smtnl1 (Smoothelin-like 1) in Danio rerio [Q5CZV1]

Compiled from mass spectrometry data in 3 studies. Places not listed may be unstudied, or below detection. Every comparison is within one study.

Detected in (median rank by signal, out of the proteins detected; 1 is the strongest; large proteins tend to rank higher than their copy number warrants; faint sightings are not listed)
heart atrium [no. 400 of 830 (1 study)]
atrium [no. 1000 of 5300 (1 study)]
larval trunk [no. 4500 of 6800 (1 study)]